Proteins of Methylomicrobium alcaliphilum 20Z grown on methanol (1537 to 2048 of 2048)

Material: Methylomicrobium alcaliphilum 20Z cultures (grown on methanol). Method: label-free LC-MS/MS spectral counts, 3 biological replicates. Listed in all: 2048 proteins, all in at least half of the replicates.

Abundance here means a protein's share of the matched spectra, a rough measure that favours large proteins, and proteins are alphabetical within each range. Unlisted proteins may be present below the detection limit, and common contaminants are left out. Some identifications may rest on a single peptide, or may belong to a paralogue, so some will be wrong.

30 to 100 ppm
id,description
CCE21737.1,conserved exported protein of unknown function
CCE21754.1,putative signal transduction histidine kinase
CCE21763.1,putative S-adenosyl-L-methionine-dependent methyltransferase
CCE21764.1,"Glycosyl transferase, group 1"
CCE21767.1,putative exopolysaccharide biosynthesis glycosyltransferase
CCE21769.1,"Glycosyl transferase, group 4 family protein"
CCE21770.1,conserved protein of unknown function
CCE21771.1,putative Polysaccharide biosynthesis protein CapD
CCE21787.1,Short-chain dehydrogenase/reductase SDR
CCE21791.1,conserved hypothetical protein
CCE21795.1,DNA primase
CCE21821.1,Selenium-binding family protein
CCE21835.1,conserved exported protein of unknown function
CCE21844.1,Sporulation domain protein
CCE21883.1,conserved exported protein of unknown function
CCE21895.1,"putative plasmid addiction system, toxin protein"
CCE21927.1,putative Bacterial type II secretion system protein E
CCE22030.1,ATP synthase subunit c
CCE22071.1,Guanylate kinase
CCE22073.1,Putative FAD-dependent pyridine nucleotide-disulphide oxidoreductase
CCE22115.1,conserved protein of unknown function
CCE22116.1,conserved exported protein of unknown function
CCE22148.1,conserved protein of unknown function
CCE22169.1,exported protein of unknown function
CCE22176.1,exported protein of unknown function
CCE22211.1,conserved protein of unknown function
CCE22213.1,"particulate methane monooxygenase, A subunit"
CCE22264.1,Pyridoxine 5'-phosphate synthase (PNP synthase)
CCE22291.1,Coenzyme PQQ synthesis protein D
CCE22320.1,conserved exported protein of unknown function
CCE22321.1,putative synthetase/amidase
CCE22323.1,conserved protein of unknown function
CCE22339.1,Arabinose 5-phosphate isomerase
CCE22355.1,5-bromo-4-chloroindolyl phosphate hydrolysis protein
CCE22356.1,putative MxaK protein
CCE22376.1,dephospho-CoA kinase
CCE22378.1,conserved protein of unknown function
CCE22384.1,conserved protein of unknown function
CCE22396.1,Glucokinase
CCE22420.1,conserved protein of unknown function
CCE22421.1,conserved protein of unknown function
CCE22471.1,2-dehydropantoate 2-reductase
CCE22485.1,Flagellar motor protein
CCE22546.1,protein of unknown function
CCE22552.1,conserved membrane protein of unknown function
CCE22564.1,membrane protein of unknown function
CCE22568.1,"Zinc-binding dehydrogenase superfamily (quinone oxidoreductase, NADPH dependent)"
CCE22571.1,conserved exported protein of unknown function
CCE22573.1,phosphate starvation-inducible protein
CCE22576.1,exported protein of unknown function
CCE22583.1,UvrABC system protein B (Protein uvrB) (Excinuclease ABC subunit B)
CCE22591.1,50S ribosomal protein L35
CCE22601.1,Flagellar M-ring protein
CCE22603.1,Flagellar assembly protein FliH/Type III secretion system HrpE
CCE22610.1,DoxX family protein
CCE22615.1,conserved protein of unknown function
CCE22633.1,conserved protein of unknown function
CCE22643.1,conserved protein of unknown function
CCE22652.1,putative membrane protein
CCE22695.1,PepSY-associated TM helix domain protein
CCE22700.1,Ribonuclease D
CCE22718.1,"putative ABC-type tungstate transport system, permease component"
CCE22748.1,protein of unknown function
CCE22751.1,exported protein of unknown function
CCE22786.1,conserved membrane protein of unknown function
CCE22792.1,protein of unknown function
CCE22795.1,conserved protein of unknown function
CCE22842.1,conserved protein of unknown function
CCE22846.1,putative transcriptional regulator
CCE22872.1,putative DNA/RNA helicase
CCE22875.1,protein of unknown function
CCE22877.1,protein of unknown function
CCE22905.1,D-Ala-D-Ala carboxypeptidase 3 (S13)
CCE22908.1,Ribosomal large subunit pseudouridine synthase D (rRNA-uridine isomerase D) (rRNA pseudouridylate synthase D)
CCE22924.1,diaminopimelate epimerase
CCE22941.1,conserved protein of unknown function
CCE22943.1,conserved protein of unknown function
CCE22974.1,"putative ABC transporter, ATP-binding protein"
CCE23002.1,conserved exported protein of unknown function
CCE23010.1,conserved protein of unknown function
CCE23039.1,CRISPR-associated protein Cas4
CCE23056.1,exported protein of unknown function
CCE23066.1,Cyclic diguanylate phosphodiesterase domain protein
CCE23103.1,Thioesterase superfamily protein
CCE23107.1,putative Multi-sensor signal transduction histidine kinase
CCE23152.1,2-C-methyl-D-erythritol 4-phosphate cytidylyltransferase (4-diphosphocytidyl-2C-methyl-D-erythritol synthase) (MEP cytidylyltransferase) (MCT)
CCE23158.1,Protein-L-isoaspartate O-methyltransferase
CCE23188.1,exported protein of unknown function
CCE23202.1,Cobalamin biosynthesis protein
CCE23204.1,"Precorrin-6y C5,15-methyltransferase (Decarboxylating), CbiE subunit"
CCE23218.1,protein of unknown function
CCE23220.1,protein of unknown function
CCE23222.1,conserved protein of unknown function
CCE23229.1,"RND efflux system, outer membrane lipoprotein, NodT family"
CCE23231.1,Acriflavin resistance protein
CCE23233.1,putative TonB-dependent membrane protein
CCE23243.1,Biopolymer transport protein ExbD/TolR
CCE23256.1,delta(2)-isopentenylpyrophosphate tRNA-adenosine transferase
CCE23277.1,Putative nitrilase (nthA-like)
CCE23311.1,Methyltransferase type 11
CCE23318.1,Conserved protein (Orf22) involved in biosynthesis of tetrahydromethanopterin
CCE23338.1,V-type ATP synthase beta chain
CCE23343.1,conserved protein of unknown function
CCE23355.1,putative multicopper oxidase CumA
CCE23367.1,BLUF domain protein
CCE23392.1,conserved protein of unknown function
CCE23461.1,urease accessory protein UreG
CCE23466.1,D-alanyl-D-alanine dipeptidase
CCE23467.1,Integron integrase
CCE23468.1,membrane protein of unknown function
CCE23506.1,protein of unknown function
CCE23539.1,arsenate reductase / phosphotyrosine protein phosphatase
CCE23542.1,Arsenical pump-driving ATPase
CCE23547.1,ABC transporter component
CCE23558.1,conserved protein of unknown function
CCE23577.1,putative formate dehydrogenase accessory protein FdhD
CCE23582.1,Membrane protein-like protein
CCE23588.1,protein of unknown function
CCE23592.1,putative Type IV pilus assembly PilZ
CCE23603.1,Type IV pilus assembly PilZ
CCE23612.1,"Type VI secretion protein, VC_A0114 family"
CCE23622.1,"Type VI secretion protein, VC_A0110 family"
CCE23628.1,conserved protein of unknown function
CCE23646.1,Rubredoxin (Rd)
CCE23670.1,HopJ type III effector protein
CCE23679.1,Lipoprotein-releasing system transmembrane protein LolC
CCE23686.1,conserved protein of unknown function
CCE23700.1,conserved exported protein of unknown function
CCE23702.1,conserved protein of unknown function
CCE23703.1,conserved protein of unknown function
CCE23716.1,Fatty acid/phospholipid synthesis protein PlsX
CCE23729.1,protein of unknown function
CCE23731.1,conserved protein of unknown function
CCE23810.1,conserved protein of unknown function
CCE23862.1,conserved protein of unknown function
CCE23868.1,conserved protein of unknown function
CCE23870.1,"conserved protein of unknown function, UPF0229 protein"
CCE23884.1,conserved protein of unknown function
CCE23905.1,Malto-oligosyltrehalose synthase
CCE23939.1,conserved protein of unknown function
CCE23961.1,Ferrous iron transport protein B
CCE23991.1,conserved exported protein of unknown function
CCE23993.1,Cytochrome c oxidase polypeptide III
CCE24015.1,MOSC domain containing protein
CCE24017.1,conserved protein of unknown function
CCE24019.1,putative Diguanylate cyclase/phosphodiesterase with PAS/PAC and Chase sensor(S)
CCE24035.1,membrane protein of unknown function
CCE24042.1,protein of unknown function
CCE24062.1,Nucleoside triphosphate pyrophosphohydrolase
CCE24094.1,"Efflux transporter, RND family, MFP subunit"
CCE24104.1,ribofuranosylaminobenzene 5'-phosphate (RFAP) synthase
CCE24108.1,conserved protein (Orf7) involved in tetrahydromethanopterin-dependent formaldehyde oxidation
CCE24112.1,Histidine biosynthesis protein
CCE24125.1,Acriflavin resistance protein
CCE24129.1,protein of unknown function
CCE24141.1,Hydrogenase maturation protease
CCE24174.1,Prephenate dehydrogenase (PDH)
CCE24198.1,conserved protein of unknown function
CCE24204.1,Signal transduction histidine kinase (fragment)
CCE24235.1,conserved protein of unknown function
CCE24243.1,conserved protein of unknown function
CCE24260.1,conserved protein of unknown function
CCE24266.1,Translation initiation factor IF-1
CCE24293.1,exported protein of unknown function
CCE24304.1,conserved protein of unknown function
CCE24313.1,putative Diguanylate cyclase
CCE24328.1,putative extracellular solute-binding protein
CCE24343.1,"ABC transporter, ATP-binding protein"
CCE24397.1,putative aminoglycoside N(3')-acetyltransferase
CCE24415.1,conserved protein of unknown function
CCE24416.1,putative Uncharacterized glycosyltransferase ykcC
CCE24417.1,Glucose-1-phosphate thymidylyltransferase (dTDP-glucose synthase) (dTDP-glucose pyrophosphorylase)
CCE24421.1,putative exonuclease SbcC
CCE24428.1,Acetyltransferase
CCE24436.1,conserved protein of unknown function
CCE24449.1,MotA/TolQ/ExbB proton channel
CCE24480.1,prevent-host-death protein
CCE24483.1,conserved protein of unknown function
CCE24504.1,"putative type I restriction-modification system, methyltransferase subunit"
CCE24507.1,protein of unknown function
CCE24512.1,Regulatory protein RecX
CCE24515.1,Lipid-A-disaccharide synthase
CCE24521.1,Ketopantoate reductase ApbA/PanE domain protein
CCE24527.1,Aminotransferase class I and II
CCE24546.1,protein of unknown function
CCE24547.1,Methyl-accepting chemotaxis protein
CCE24571.1,Hydroxypyruvate isomerase
CCE24590.1,Fimbrial assembly family protein
CCE24631.1,Type IV pilus assembly PilZ
CCE24641.1,protein of unknown function
CCE24663.1,putative exported hydrolase
CCE24681.1,ABC transporter related
CCE24693.1,conserved protein of unknown function
CCE24696.1,exported protein of unknown function
CCE24706.1,Binding-protein-dependent transport systems inner membrane component
CCE24728.1,GTP-binding protein HflX
CCE24732.1,conserved membrane protein of unknown function
CCE24747.1,Fatty acid hydroxylase
CCE24749.1,conserved protein of unknown function
CCE24769.1,truncated hemoglobin
CCE24793.1,conserved protein of unknown function
CCE24808.1,"Glycosyl transferase, family 3-like protein"
CCE24817.1,Cobyrinic acid ac-diamide synthase
CCE24818.1,putative flagellar motor protein MotD
CCE24825.1,Cobyrinic acid ac-diamide synthase
CCE24834.1,Flagellar motor switch protein FliM
CCE24842.1,putative type II secretion system protein
CCE24847.1,putative exported protein
CCE24869.1,putative Glycine cleavage system transcriptional repressor
CCE24879.1,conserved protein of unknown function
CCE24908.1,conserved protein of unknown function
CCE24927.1,conserved protein of unknown function
CCE24936.1,conserved protein of unknown function
CCE24954.1,conserved protein of unknown function (DUF934)
CCE24963.1,conserved protein of unknown function
CCE24970.1,conserved protein of unknown function
CCE24982.1,conserved protein of unknown function
CCE24988.1,Adenylate cyclase
CCE24998.1,50S ribosomal subunit protein L30
CCE25000.1,50S ribosomal subunit protein L18
CCE25007.1,30S ribosomal subunit protein S17
CCE25047.1,Rod shape-determining protein MreC
CCE25085.1,"Conserved hypothetical protein, putative alkylphosphonate uptake protein PhnA"
CCE25094.1,Multi-sensor signal transduction histidine kinase
CCE25134.1,"Transcriptional regulator, TetR family"
CCE25141.1,conserved protein of unknown function
CCE25174.1,putative aminoglycoside phosphotransferase involved in cell wall biosynthesis
CCE25201.1,ATP-dependent protease HslV
CCE25205.1,Sterol-binding domain protein
CCE25208.1,DNA-directed RNA polymerase subunit omega
CCE25211.1,ATP-dependent DNA helicase recG
CCE25234.1,putative Histidine kinase
CCE25248.1,Octaprenyl-diphosphate synthase (Octaprenyl pyrophosphate synthetase) (OPP synthetase)
CCE25257.1,UDP-N-acetylenolpyruvoylglucosamine reductase
CCE25273.1,DnaA initiator-associating protein DiaA
CCE25292.1,Phosphopantetheine-binding protein
CCE25316.1,ATP-dependent DNA helicase rep
CCE25325.1,exported protein of unknown function
CCE25337.1,putative halogenase
CCE25339.1,Polar-differentiation response regulator divK
CCE25378.1,conserved protein of unknown function
CCE25389.1,PAS protein
CCE25399.1,"H+-transporting two-sector ATPase, gamma subunit"
CCE25412.1,protein of unknown function
CCE25418.1,deoxycytidine triphosphate deaminase
CCE25422.1,"ABC-type hemin transport system, periplasmic component"
CCE25432.1,exported protein of unknown function
CCE25433.1,protein of unknown function
CCE25438.1,SNF2-related protein
CCE25481.1,Metallophosphoesterase
CCE25483.1,Diguanylate cyclase/phosphodiesterase with PAS/PAC sensor(S)
CCE25486.1,Asparaginase/glutaminase
CCE25501.1,Uncharacterized ABC transporter ATP-binding protein yknY
CCE25529.1,exported protein of unknown function
CCE25531.1,conserved membrane protein of unknown function
CCE25538.1,TonB family protein
CCE25542.1,aspartate carbamoyltransferase
CCE25543.1,dihydroorotase-like protein
CCE25553.1,cyclopropane-fatty-acyl-phospholipid synthase
CCE25556.1,fatty-acid desaturase
CCE25560.1,"Helix-turn-helix protein, CopG"
CCE25599.1,conserved exported protein of unknown function
CCE25601.1,Copper-translocating P-type ATPase
CCE25610.1,"HAD-superfamily hydrolase, subfamily IIA"
CCE25628.1,biopolymer transport protein
CCE25632.1,"amidohydrolase, putative hippurate hydrolase"
CCE25642.1,protein of unknown function
CCE25654.1,Alpha-glucan phosphorylase
CCE25669.1,Solute binding protein-like protein
CCE25671.1,Binding-protein-dependent transport systems inner membrane component
CCE25706.1,conserved protein of unknown function
CCE25719.1,cytochrome c domain protein (plasmid)
CCE25720.1,conserved protein of unknown function (plasmid)
CCE25796.1,conserved protein of unknown function (plasmid)
CCE25800.1,DNA primase traC (modular protein) (plasmid)
CCE25819.1,D-xylulose 5-phosphate/D-fructose 6-phosphate phosphoketolase (plasmid)
WP_014133084.1,cytochrome-c peroxidase
WP_014133086.1,initiator RepB protein
WP_014133094.1,plasmid replication initiator protein
WP_014133096.1,conjugal transfer protein ATPase TrbB
WP_014133129.1,metallophosphoesterase
WP_014133146.1,hypothetical protein
WP_014146523.1,chromosomal replication initiation protein DnaA
WP_014146540.1,prolipoprotein diacylglyceryl transferase
WP_014146620.1,YajQ family cyclic di-GMP-binding protein
WP_014146669.1,DNA-binding response regulator
WP_014146723.1,sodium-translocating pyrophosphatase
WP_014146751.1,hypothetical protein
WP_014146774.1,beta-ketoacyl-ACP synthase II
WP_014146833.1,tRNA uridine(34) 5-carboxymethylaminomethyl synthesis enzyme MnmG
WP_014146885.1,deoxyribodipyrimidine photo-lyase
WP_014146931.1,"electron transport complex protein RnfC, partial"
WP_014146935.1,carbonic anhydrase
WP_014146970.1,DNA mismatch repair protein MutT
WP_014147008.1,type IV pilus biogenesis/stability protein PilW
WP_014147167.1,pantoate--beta-alanine ligase
WP_014147223.1,MBL fold hydrolase
WP_014147233.1,glycerol-3-phosphate cytidylyltransferase
WP_014147343.1,fructose-6-phosphate aldolase
WP_014147360.1,MexH family multidrug efflux RND transporter periplasmic adaptor subunit
WP_014147364.1,signal transduction histidine kinase
WP_014147373.1,tRNA-2-methylthio-N(6)-dimethylallyladenosine synthase MiaB
WP_014147479.1,flagellar biosynthesis anti-sigma factor FlgM
WP_014147495.1,MEKHLA domain-containing protein
WP_014147511.1,ribosome small subunit-dependent GTPase
WP_014147536.1,tol-pal system protein YbgF
WP_014147596.1,MBL fold metallo-hydrolase
WP_014147609.1,NUDIX domain-containing protein
WP_014147615.1,4-hydroxythreonine-4-phosphate dehydrogenase PdxA
WP_014147620.1,hypothetical protein
WP_014147775.1,diguanylate cyclase response regulator
WP_014147802.1,molybdopterin molybdenumtransferase MoeA
WP_014147822.1,"phosphohistidine phosphatase, partial"
WP_014147855.1,DNA-binding response regulator
WP_014147870.1,radical SAM/Cys-rich domain protein
WP_014147894.1,23S rRNA (guanosine(2251)-2'-O)-methyltransferase RlmB
WP_014147920.1,xanthine dehydrogenase iron-sulfur cluster and FAD-binding subunit
WP_014147931.1,adenosylmethionine--8-amino-7-oxononanoate aminotransferase BioA
WP_014147977.1,"phosphoglycolate phosphatase, bacterial"
WP_014148000.1,precorrin-8X methylmutase
WP_014148045.1,metal-dependent phosphohydrolase
WP_014148070.1,RNA polymerase sigma factor RpoS
WP_014148092.1,DNA-formamidopyrimidine glycosylase
WP_014148119.1,hybrid sensor histidine kinase/response regulator
WP_014148214.1,DNA-binding response regulator
WP_014148326.1,ribosome silencing factor RsfS
WP_014148434.1,non-specific protein-tyrosine kinase
WP_014148458.1,ATP-dependent helicase
WP_014148516.1,GTP cyclohydrolase I
WP_014148631.1,subtype I-C CRISPR-associated endonuclease Cas1
WP_014148638.1,CopG family transcriptional regulator
WP_014148702.1,NADH:ubiquinone reductase (Na(+)-transporting) subunit D
WP_014148751.1,hypothetical protein
WP_014148752.1,DNA-dependent helicase II
WP_014148754.1,exclusion protein FxsA
WP_014148831.1,molybdenum transporter ModE
WP_014148868.1,helix-turn-helix transcriptional regulator
WP_014148899.1,outer membrane efflux protein OprM
WP_014148910.1,sensor histidine kinase
WP_014148927.1,methylthioribulose-1-phosphate dehydratase
WP_014148929.1,"2,3-diketo-5-methylthio-1-phosphopentane phosphatase"
WP_014148961.1,c-type cytochrome biogenesis protein CcmF
WP_014149042.1,tRNA(5-methylaminomethyl-2-thiouridine)-methyltransferase
WP_014149097.1,hybrid sensor histidine kinase/response regulator
WP_014149186.1,hypothetical protein
WP_014149188.1,exonuclease sbcCD subunit D
WP_014149248.1,nucleotidyltransferase
WP_014149315.1,hybrid sensor histidine kinase/response regulator
WP_014149345.1,N utilization substance protein B
WP_014149349.1,riboflavin biosynthesis protein RibD
WP_014149350.1,transcriptional regulator NrdR
WP_014149425.1,DNA-binding response regulator
WP_014149549.1,beta-hydroxyacyl-ACP dehydratase
WP_014149552.1,AFG1 family ATPase
WP_014149583.1,chemotaxis protein CheY
WP_014149605.1,Flp pilus assembly protein CpaB
WP_014149615.1,alpha-L-glutamate ligase-like protein
WP_014149656.1,2-Cys peroxiredoxin
WP_014149662.1,pilus assembly protein PilN
WP_014149833.1,tRNA-specific adenosine deaminase
WP_014149868.1,DNA-binding response regulator
WP_014149889.1,tRNA (mo5U34)-methyltransferase
WP_014149935.1,beta-N-acetylhexosaminidase
WP_014149936.1,hypoxanthine-guanine phosphoribosyltransferase
WP_014149994.1,N-acetyl-anhydromuranmyl-L-alanine amidase
WP_014149999.1,glutamate 5-kinase
WP_014150000.1,Obg family GTPase CgtA
WP_014150016.1,UDP-N-acetylmuramoylalanine--D-glutamate ligase
WP_014150032.1,hypothetical protein
WP_014150061.1,phosphoribosyltransferase
WP_014150105.1,HlyD family type I secretion periplasmic adaptor subunit
WP_014150237.1,"MCP methyltransferase/methylesterase, partial"
WP_014150294.1,"Rossman fold protein, TIGR00730 family"
WP_014150317.1,DNA-binding response regulator
WP_014150369.1,A/G-specific adenine glycosylase
WP_014150407.1,protease modulator HflC
WP_040575895.1,peptide deformylase
WP_046061002.1,CopG family transcriptional regulator
WP_046061071.1,hypothetical protein
WP_046061205.1,3-dehydroquinate synthase
WP_046061252.1,addiction module antitoxin
WP_046061727.1,hypothetical protein
WP_052712531.1,hypothetical protein

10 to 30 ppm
id,name
CCE21818.1,putative lipoprotein
CCE21830.1,DNA repair protein RadC homolog
CCE21842.1,Primosomal protein N'
CCE21905.1,Plasmid stabilization system
CCE21955.1,conserved exported protein of unknown function
CCE21960.1,conserved protein of unknown function
CCE22014.1,Protein CreA
CCE22060.1,conserved exported protein of unknown function
CCE22063.1,Nicotinate phosphoribosyltransferase pncB2
CCE22105.1,Regulator of ribonuclease activity A
CCE22137.1,Peptidase M23
CCE22178.1,conserved exported protein of unknown function
CCE22209.1,conserved protein of unknown function
CCE22230.1,conserved protein of unknown function
CCE22236.1,ABC transporter permease component (subunit B)
CCE22246.1,"putative bipartite protein [includes a nickel-iron hydrogenase, accessory protein domain HupE"
CCE22282.1,conserved membrane protein of unknown function
CCE22283.1,conserved protein of unknown function
CCE22383.1,protein of unknown function
CCE22461.1,putative FAD-dependent pyridine nucleotide-disulphide oxidoreductase
CCE22608.1,2-octaprenylphenol hydroxylase
CCE22679.1,FlgN family protein
CCE22697.1,Acylphosphatase
CCE22767.1,conserved protein of unknown function
CCE22798.1,Diguanylate cyclase/phosphodiesterase
CCE22802.1,Diguanylate phosphodiesterase
CCE22809.1,putative Ggdef family protein
CCE22860.1,"heme-copper quinol oxidase, subunit II"
CCE22878.1,protein of unknown function
CCE22926.1,exported protein of unknown function
CCE23036.1,conserved protein of unknown function
CCE23042.1,ErfK/YbiS/YcfS/YnhG family protein
CCE23045.1,putative phosphoribosylglycinamide formyltransferase/formyltetrahydrofolate deformylase
CCE23114.1,Protein-tyrosine kinase
CCE23124.1,"xanthine dehydrogenase, large subunit"
CCE23156.1,Smr protein/MutS2
CCE23258.1,Ribosome biogenesis GTPase A
CCE23282.1,conserved protein of unknown function
CCE23294.1,conserved protein of unknown function
CCE23375.1,conserved protein of unknown function
CCE23423.1,protein of unknown function
CCE23456.1,Urease subunit gamma
CCE23463.1,conserved exported protein of unknown function
CCE23501.1,Poly(3-hydroxybutyrate) depolymerase-like protein
CCE23674.1,Sodium:neurotransmitter symporter
CCE23677.1,SmpA/OmlA domain protein
CCE23706.1,type 4 fimbrial biogenesis protein PilZ
CCE23732.1,conserved protein of unknown function
CCE23736.1,conserved protein of unknown function
CCE23855.1,conserved protein of unknown function
CCE23935.1,putative two-component hybrid sensor and regulator
CCE24060.1,Molybdenum import ATP-binding protein ModC
CCE24194.1,conserved exported protein of unknown function
CCE24212.1,conserved exported protein of unknown function
CCE24224.1,conserved protein of unknown function
CCE24244.1,Conserved hypothetical protein
CCE24280.1,conserved protein of unknown function
CCE24324.1,"pyridine nucleotide transhydrogenase, beta subunit"
CCE24360.1,conserved protein of unknown function
CCE24451.1,conserved protein of unknown function
CCE24562.1,"TrkA-C, di-and tricarboxylate transporters"
CCE24575.1,Multi-sensor signal transduction histidine kinase
CCE24649.1,exported protein of unknown function
CCE24674.1,exported protein of unknown function
CCE24675.1,putative TonB-dependent receptor
CCE24730.1,exported protein of unknown function
CCE24731.1,Abhydrolase domain-containing protein 11
CCE24736.1,3-deoxy-D-manno-octulosonic-acid transferase
CCE24856.1,conserved membrane protein of unknown function
CCE24861.1,"Putative peptidase, M50 family"
CCE24932.1,protein of unknown function
CCE24977.1,CDP-diacylglycerol/serine O-phosphatidyltransferase
CCE25054.1,conserved protein of unknown function
CCE25126.1,"ATPase, AAA family protein"
CCE25150.1,"putative mxaA protein, involved in Ca2+ insertion in methanol dehydrogenase"
CCE25151.1,MxaC protein
CCE25176.1,conserved protein of unknown function
CCE25216.1,putative phosphatidylethanolamine N-methyltransferase (pmtA)
CCE25268.1,Protein MraZ
CCE25276.1,Exodeoxyribonuclease V alpha chain
CCE25286.1,conserved protein of unknown function
CCE25298.1,conserved hypothetical protein
CCE25324.1,protein of unknown function
CCE25335.1,"Type III restriction enzyme, res subunit"
CCE25349.1,Toxin ABC transporter ATPase and permease
CCE25493.1,protein of unknown function
CCE25505.1,Sensory transduction histidine kinases
CCE25566.1,conserved protein of unknown function
CCE25684.1,conserved protein of unknown function
CCE25703.1,protein of unknown function
CCE25732.1,conserved protein of unknown function (plasmid)
CCE25756.1,Chromosome partitioning protein ParA (plasmid)
CCE25760.1,protein of unknown function (plasmid)
CCE25798.1,conserved protein of unknown function (plasmid)
CCE25799.1,conserved protein of unknown function (plasmid)
CCE25812.1,Protein traN (fragment) (plasmid)
WP_014133078.1,metal-translocating ATPase Copper-exporting ATPase
WP_014133095.1,transcriptional regulator
WP_014133103.1,hypothetical protein
WP_014146834.1,16S rRNA methyltransferase G
WP_014146898.1,YihA family ribosome biogenesis GTP-binding protein
WP_014146933.1,electron transport complex subunit A
WP_014146953.1,diguanylate cyclase response regulator
WP_014147016.1,two-component system response regulator
WP_014147091.1,prolyl aminopeptidase
WP_014147152.1,RNase adaptor protein RapZ
WP_014147228.1,"UDP-N-acetylglucosamine 4,6-dehydratase (inverting)"
WP_014147231.1,pseudaminic acid cytidylyltransferase
WP_014147257.1,tRNA (guanine(37)-N(1))-methyltransferase
WP_014147311.1,lytic transglycosylase F
WP_014147505.1,HDIG domain-containing protein
WP_014147530.1,tol-pal system-associated acyl-CoA thioesterase
WP_014147604.1,ZIP family metal transporter
WP_014147924.1,hybrid sensor histidine kinase/response regulator
WP_014147949.1,tRNA pseudouridine synthase TruD
WP_014148234.1,transcriptional regulator
WP_014148363.1,LysR family transcriptional regulator
WP_014148378.1,four helix bundle protein
WP_014148397.1,bifunctional biotin--[acetyl-CoA-carboxylase] synthetase/biotin operon repressor
WP_014149209.1,serine acetyltransferase
WP_014149257.1,AMIN domain-containing protein
WP_014149314.1,sensor histidine kinase
WP_014149353.1,general secretion pathway protein GspM
WP_014149899.1,TIGR02099 family protein
WP_014150030.1,DNA recombination protein RmuC
WP_014150114.1,"hypothetical protein, partial"
WP_014150130.1,type I-E CRISPR-associated protein Cse2/CasB
WP_017840250.1,hypothetical protein
WP_046061228.1,glyoxalase